## Fjoh_0260 Heat shock protein Hsp90 in Flavobacterium johnsoniae

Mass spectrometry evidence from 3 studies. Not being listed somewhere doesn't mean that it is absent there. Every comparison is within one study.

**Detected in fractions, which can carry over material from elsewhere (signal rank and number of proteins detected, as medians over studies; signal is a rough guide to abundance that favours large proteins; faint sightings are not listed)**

* cultured cells, soluble fraction; no. 62 of 2400 (1 study)
* cultured cells, membranes; no. 84 of 1700 (2 studies, 49 to 120)
* cultured cells, culture medium; no. 210 of 1200 (1 study)
* cultured cells, outer membrane; no. 310 of 1800 (1 study)